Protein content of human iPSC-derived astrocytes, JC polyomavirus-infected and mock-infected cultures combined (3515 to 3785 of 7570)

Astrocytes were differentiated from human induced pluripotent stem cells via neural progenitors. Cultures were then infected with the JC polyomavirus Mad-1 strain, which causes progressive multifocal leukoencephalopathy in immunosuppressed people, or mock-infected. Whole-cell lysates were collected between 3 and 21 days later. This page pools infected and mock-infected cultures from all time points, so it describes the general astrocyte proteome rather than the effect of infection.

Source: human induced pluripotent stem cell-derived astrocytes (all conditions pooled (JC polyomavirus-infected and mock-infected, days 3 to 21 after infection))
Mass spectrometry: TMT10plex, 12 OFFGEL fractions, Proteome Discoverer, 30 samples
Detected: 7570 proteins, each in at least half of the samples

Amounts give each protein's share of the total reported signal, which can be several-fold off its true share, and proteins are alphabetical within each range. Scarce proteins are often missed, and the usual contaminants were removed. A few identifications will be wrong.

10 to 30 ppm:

| symbol | protein name |
| --- | --- |
| A0A1W2PRB8 | Cofactor required for Sp1 transcriptional activation subunit 6 |
| A0A2R8Y3M9 | Group XIIA secretory phospholipase A2 |
| A0A3B3ISV5 | Leucine-rich repeat-containing protein 57 |
| ACYP2 | Acylphosphatase-2 |
| ADCY9 | Adenylate cyclase type 9 |
| AGPAT5 | 1-acyl-sn-glycerol-3-phosphate acyltransferase epsilon |
| AHCYL2 | Adenosylhomocysteinase 3 |
| AHR | Aryl hydrocarbon receptor |
| AKAP17A | A-kinase anchor protein 17A |
| ANKIB1 | Ankyrin repeat and IBR domain-containing protein 1 |
| ARHGAP10 | Rho GTPase-activating protein 10 |
| ARHGAP21 | Rho GTPase-activating protein 21 |
| ARHGEF17 | Rho guanine nucleotide exchange factor 17 |
| ARHGEF18 | Rho guanine nucleotide exchange factor 18 |
| ARL8B | ADP-ribosylation factor-like protein 8B |
| ARMC1 | Armadillo repeat-containing protein 1 |
| ARMH3 | Armadillo-like helical domain-containing protein 3 |
| ASCC1 | Activating signal cointegrator 1 complex subunit 1 |
| ATG9A | Autophagy-related protein 9A |
| ATP5F1D | ATP synthase F(1) complex subunit delta, mitochondrial |
| ATP9A | Probable phospholipid-transporting ATPase IIA |
| AVL9 | Late secretory pathway protein AVL9 homolog |
| BCKDHB | 2-oxoisovalerate dehydrogenase subunit beta, mitochondrial |
| BMS1 | Ribosome biogenesis protein BMS1 homolog |
| BPTF | Nucleosome-remodeling factor subunit BPTF |
| BYSL | Bystin |
| C11orf98 | Uncharacterized protein C11orf98 |
| C17orf49 | Chromosome 17 open reading frame 49 |
| C18orf32 | UPF0729 protein C18orf32 |
| CAPN5 | Calpain-5 |
| CCDC86 | Coiled-coil domain-containing protein 86 |
| CCZ1B | Vacuolar fusion protein CCZ1 homolog B |
| CD46 | Membrane cofactor protein |
| CDK5RAP2 | CDK5 regulatory subunit-associated protein 2 |
| CGGBP1 | CGG triplet repeat-binding protein 1 |
| CHAF1B | Chromatin assembly factor 1 subunit B |
| CHURC1-FNTB | Protein farnesyltransferase subunit beta |
| CIC | Protein capicua homolog |
| CNOT9 | CCR4-NOT transcription complex subunit 9 |
| COPS8 | COP9 signalosome complex subunit 8 |
| CRELD1 | Protein disulfide isomerase CRELD1 |
| CROT | Peroxisomal carnitine O-octanoyltransferase |
| CRYBG3 | Very large A-kinase anchor protein |
| CTSL | Procathepsin L |
| CXADR | Coxsackievirus and adenovirus receptor |
| DCTN5 | Dynactin subunit 5 |
| DDX52 | Probable ATP-dependent RNA helicase DDX52 |
| DDX54 | ATP-dependent RNA helicase DDX54 |
| DENND2B | DENN domain-containing protein 2B |
| DHX57 | Putative ATP-dependent RNA helicase DHX57 |
| DNAJB2 | DnaJ homolog subfamily B member 2 |
| DPH5 | Diphthine methyl ester synthase |
| DPY19L3 | Protein C-mannosyl-transferase DPY19L3 |
| DR1 | Protein Dr1 |
| DYNLRB1 | Dynein light chain roadblock-type 1 |
| DYRK1A | Dual-specificity kinase |
| EIF4E2 | Eukaryotic translation initiation factor 4E type 2 |
| EIF4EBP1 | Eukaryotic translation initiation factor 4E-binding protein 1 |
| ELAVL2 | ELAV-like protein |
| ELP3 | Elongator complex protein 3 |
| EMC10 | ER membrane protein complex subunit 10 |
| EMC8 | ER membrane protein complex subunit 8 |
| EMG1 | Ribosomal RNA small subunit methyltransferase NEP1 |
| EPM2AIP1 | EPM2A-interacting protein 1 |
| ERBB2 | Receptor tyrosine-protein kinase erbB-2 |
| ERI1 | 3'-5' exoribonuclease 1 |
| EXOSC4 | Exosome complex component RRP41 |
| FAM177A1 | Protein FAM177A1 |
| FAM98A | Protein FAM98A |
| FBLIM1 | Filamin-binding LIM protein 1 |
| FECH | Ferrochelatase, mitochondrial |
| FGF2 | Fibroblast growth factor 2 |
| FKBP14 | Peptidyl-prolyl cis-trans isomerase FKBP14 |
| FN3K | Fructosamine-3-kinase |
| FUCA1 | Tissue alpha-L-fucosidase |
| FYN | Tyrosine-protein kinase Fyn |
| GALNT16 | Polypeptide N-acetylgalactosaminyltransferase 16 |
| GATAD2A | Transcriptional repressor p66-alpha |
| GCA | Grancalcin |
| GDE1 | Glycerophosphodiester phosphodiesterase 1 |
| GDF15 | Growth/differentiation factor 15 |
| GFM2 | Ribosome-releasing factor 2, mitochondrial |
| GGA1 | ADP-ribosylation factor-binding protein GGA1 |
| GLTP | Glycolipid transfer protein |
| GOLGA5 | Golgin subfamily A member 5 |
| GPATCH8 | G patch domain-containing protein 8 |
| GPRIN1 | G protein-regulated inducer of neurite outgrowth 1 |
| HDHD5 | Haloacid dehalogenase-like hydrolase domain-containing 5 |
| HEATR7A | Maestro heat-like repeat-containing protein family member 1 |
| HGH1 | Protein HGH1 homolog |
| HLA-DPA1 | HLA class II histocompatibility antigen, DP alpha 1 chain |
| HMGA2 | High mobility group protein HMGI-C |
| HNMT | Histamine N-methyltransferase |
| HPF1 | Histone PARylation factor 1 |
| IGLL5 | Immunoglobulin lambda-like polypeptide 5 |
| JAM3 | Junctional adhesion molecule C |
| KCMF1 | E3 ubiquitin-protein ligase KCMF1 |
| KIF21A | Kinesin-like protein KIF21A |
| KIF23 | Kinesin-like protein KIF23 |
| KIF2C | Kinesin-like protein KIF2C |
| KIF3A | Kinesin-like protein KIF3A |
| KIFAP3 | Kinesin-associated protein 3 |
| LACTB | Serine beta-lactamase-like protein LACTB, mitochondrial |
| LAMTOR2 | Ragulator complex protein LAMTOR2 |
| LARP4B | La-related protein 4B |
| LMO7 | LIM domain only protein 7 |
| LPIN2 | Phosphatidate phosphatase LPIN2 |
| LRP4 | Low-density lipoprotein receptor-related protein 4 |
| LRRC17 | Leucine-rich repeat-containing protein 17 |
| LTBP1 | Latent-transforming growth factor beta-binding protein 1 |
| LTN1 | E3 ubiquitin-protein ligase listerin |
| MAIP1 | m-AAA protease-interacting protein 1, mitochondrial |
| MAP3K20 | Mitogen-activated protein kinase kinase kinase 20 |
| MAP7D3 | MAP7 domain-containing protein 3 |
| MAPK7 | Mitogen-activated protein kinase 7 |
| MEAK7 | MTOR-associated protein MEAK7 |
| METTL3 | N(6)-adenosine-methyltransferase catalytic subunit METTL3 |
| MGME1 | Mitochondrial genome maintenance exonuclease 1 |
| MINPP1 | Multiple inositol polyphosphate phosphatase 1 |
| MOSPD2 | Motile sperm domain-containing protein 2 |
| MRPL14 | Large ribosomal subunit protein uL14m |
| MRPL24 | Large ribosomal subunit protein uL24m |
| MRPL27 | 39S ribosomal protein L27, mitochondrial |
| MRPL30 | Large ribosomal subunit protein uL30m |
| MRPL40 | Large ribosomal subunit protein mL40 |
| MRPL46 | Large ribosomal subunit protein mL46 |
| MRPL58 | Peptidyl-tRNA hydrolase ICT1, mitochondrial |
| MRPS11 | 28S ribosomal protein S11, mitochondrial |
| MRPS16 | Small ribosomal subunit protein bS16m |
| MRPS17 | 28S ribosomal protein S17, mitochondrial |
| MRPS2 | Small ribosomal subunit protein uS2m |
| MRPS28 | Small ribosomal subunit protein bS1m |
| MSTO1 | Protein misato homolog 1 |
| MT-ND5 | NADH-ubiquinone oxidoreductase chain 5 |
| MTIF2 | Translation initiation factor IF-2, mitochondrial |
| MTMR2 | Phosphatidylinositol-3,5-bisphosphate 3-phosphatase MTMR2 |
| NCAPG2 | Condensin-2 complex subunit G2 |
| NCBP3 | Nuclear cap-binding protein subunit 3 |
| NDC1 | Nucleoporin NDC1 |
| NDUFS4 | NADH dehydrogenase [ubiquinone] iron-sulfur protein 4, mitochondrial |
| NEBL | Nebulette |
| NEDD1 | Protein NEDD1 |
| NEU1 | Sialidase-1 |
| NFIX | Nuclear factor 1 |
| NFU1 | NFU1 iron-sulfur cluster scaffold homolog, mitochondrial |
| NFYC | Nuclear transcription factor Y subunit gamma |
| NHP2 | H/ACA ribonucleoprotein complex subunit 2 |
| NOB1 | RNA-binding protein NOB1 |
| NOL7 | U3 small nucleolar RNA-associated protein NOL7 |
| NOL8 | Nucleolar protein 8 |
| NOP14 | Nucleolar protein 14 |
| NOTCH3 | Neurogenic locus notch homolog protein 3 |
| NR2F2 | COUP transcription factor 2 |
| NSD2 | Histone-lysine N-methyltransferase NSD2 |
| NUDCD2 | NudC domain-containing protein 2 |
| OBSL1 | Obscurin-like protein 1 |
| OCRL | Inositol polyphosphate 5-phosphatase OCRL |
| OGFOD1 | Prolyl 3-hydroxylase OGFOD1 |
| OPHN1 | Oligophrenin-1 |
| OSBPL11 | Oxysterol-binding protein-related protein 11 |
| PAAF1 | Proteasomal ATPase-associated factor 1 |
| PAWR | PRKC apoptosis WT1 regulator protein |
| PBX1 | Pre-B-cell leukemia transcription factor 1 |
| PCCB | Propionyl-CoA carboxylase beta chain, mitochondrial |
| PDCD4 | Programmed cell death protein 4 |
| PDRG1 | p53 and DNA damage-regulated protein 1 |
| PFKFB2 | 6-phosphofructo-2-kinase/fructose-2,6-bisphosphatase 2 |
| PHKG2 | Phosphorylase kinase |
| PHLDA1 | Pleckstrin homology-like domain family A member 1 |
| PIGR | Polymeric immunoglobulin receptor |
| PIH1D1 | PIH1 domain-containing protein 1 |
| PIK3C3 | Phosphatidylinositol 3-kinase catalytic subunit type 3 |
| PIP5K1C | Phosphatidylinositol 4-phosphate 5-kinase type-1 gamma |
| PLCD3 | 1-phosphatidylinositol 4,5-bisphosphate phosphodiesterase delta-3 |
| PLCH1 | Phosphoinositide phospholipase C |
| PLEKHO2 | Pleckstrin homology domain-containing family O member 2 |
| PNMA1 | Paraneoplastic antigen Ma1 |
| POGZ | Pogo transposable element with ZNF domain |
| POLR1A | DNA-directed RNA polymerase subunit |
| POLR2C | DNA-directed RNA polymerase II subunit RPB3 |
| PPP2R2D | Serine/threonine-protein phosphatase 2A 55 kDa regulatory subunit B delta isoform |
| PPP4C | Serine/threonine-protein phosphatase 4 catalytic subunit |
| PRICKLE2 | Prickle-like protein 2 |
| PRMT3 | Protein arginine N-methyltransferase 3 |
| PRTFDC1 | Phosphoribosyltransferase domain-containing protein 1 |
| PRXL2B | Prostamide/prostaglandin F synthase |
| PTBP3 | Polypyrimidine tract-binding protein 3 |
| PTDSS2 | Phosphatidylserine synthase 2 |
| PTPN13 | Tyrosine-protein phosphatase non-receptor type 13 |
| PUDP | Pseudouridine-5'-phosphatase |
| PXDN | Peroxidasin homolog |
| PYM1 | Partner of Y14 and mago |
| RAB11FIP5 | Rab11 family-interacting protein 5 |
| RAB12 | Ras-related protein Rab-12 |
| RALGAPA1 | Ral GTPase-activating protein subunit alpha-1 |
| RBBP5 | Retinoblastoma-binding protein 5 |
| REEP3 | Receptor expression-enhancing protein 3 |
| RNF14 | E3 ubiquitin-protein ligase RNF14 |
| RPRD1B | Regulation of nuclear pre-mRNA domain-containing protein 1B |
| RPRD2 | Regulation of nuclear pre-mRNA domain-containing protein 2 |
| RRAGA | Ras-related GTP-binding protein A |
| RRP1B | Ribosomal RNA processing protein 1 homolog B |
| S100A2 | Protein S100-A2 |
| SELENOW | Selenoprotein W |
| SEMA3C | Semaphorin-3C |
| SERF2 | Small EDRK-rich factor 2 |
| SETD7 | Histone-lysine N-methyltransferase SETD7 |
| SHPK | FGGY_N domain-containing protein |
| SIAE | Sialate O-acetylesterase |
| SIL1 | Nucleotide exchange factor SIL1 |
| SIPA1L2 | Signal-induced proliferation-associated 1-like protein 2 |
| SIRT2 | NAD-dependent protein deacetylase sirtuin-2 |
| SLC27A1 | Long-chain fatty acid transport protein 1 |
| SLC30A9 | Proton-coupled zinc antiporter SLC30A9, mitochondrial |
| SLMAP | Sarcolemmal membrane-associated protein |
| SMAP1 | Stromal membrane-associated protein 1 |
| SMARCD1 | SWI/SNF-related matrix-associated actin-dependent regulator of chromatin subfamily D member 1 |
| SMG6 | Telomerase-binding protein EST1A |
| SMNDC1 | Survival of motor neuron-related-splicing factor 30 |
| SNTB2 | Beta-2-syntrophin |
| SOWAHC | Ankyrin repeat domain-containing protein SOWAHC |
| SP100 | Nuclear autoantigen Sp-100 |
| SPAG7 | Sperm-associated antigen 7 |
| SPAST | Spastin |
| SPATA5 | Vesicle-fusing ATPase |
| SPCS1 | Microsomal signal peptidase 12 kDa subunit |
| SPG7 | Paraplegin |
| SRFBP1 | Serum response factor-binding protein 1 |
| SSU72 | RNA polymerase II subunit A C-terminal domain phosphatase SSU72 |
| STK38 | Serine/threonine-protein kinase 38 |
| STRIP1 | Striatin-interacting protein 1 |
| STX7 | Syntaxin-7 |
| SUPV3L1 | ATP-dependent RNA helicase SUPV3L1, mitochondrial |
| SURF6 | Surfeit locus protein 6 |
| SYVN1 | E3 ubiquitin-protein ligase synoviolin |
| TACC2 | Transforming acidic coiled-coil-containing protein 2 |
| TAX1BP1 | Tax1-binding protein 1 |
| TGFB1 | Transforming growth factor beta-1 proprotein |
| TGFBRAP1 | Transforming growth factor-beta receptor-associated protein 1 |
| TIA1 | Nucleolysin TIA-1 isoform p40 |
| TIMMDC1 | Complex I assembly factor TIMMDC1, mitochondrial |
| TMED3 | Transmembrane emp24 domain-containing protein 3 |
| TMEM126A | Transmembrane protein 126A |
| TMEM245 | Transmembrane protein 245 |
| TMOD2 | Tropomodulin-2 |
| TP53BP2 | Apoptosis-stimulating of p53 protein 2 |
| TP53RK | EKC/KEOPS complex subunit TP53RK |
| TRAPPC11 | Trafficking protein particle complex subunit 11 |
| TRIM26 | Tripartite motif-containing protein 26 |
| TRIM47 | E3 ubiquitin-protein ligase TRIM47 |
| TSPO | Translocator protein |
| TSSC1 | EARP and GARP complex-interacting protein 1 |
| TUBGCP3 | Gamma-tubulin complex component 3 |
| TXLNG | Gamma-taxilin |
| UBE2R2 | Ubiquitin-conjugating enzyme E2 R2 |
| UBE3C | Ubiquitin-protein ligase E3C |
| VAMP3 | Vesicle-associated membrane protein 3 |
| VANGL2 | Vang-like protein 2 |
| VIPAS39 | Spermatogenesis-defective protein 39 homolog |
| VPS13A | Intermembrane lipid transfer protein VPS13A |
| VPS52 | Vacuolar protein sorting-associated protein 52 homolog |
| WDR13 | WD repeat-containing protein 13 |
| WDR3 | WD repeat-containing protein 3 |
| WDR5 | WD repeat-containing protein 5 |
| WIZ | Protein Wiz |
| XRN1 | 5'-3' exoribonuclease 1 |
| YIF1B | Protein YIF1B |
| ZC3H4 | Zinc finger CCCH domain-containing protein 4 |
| ZCCHC8 | Zinc finger CCHC domain-containing protein 8 |
| ZNF512B | Zinc finger protein 512B |
| ZNF787 | Zinc finger protein 787 |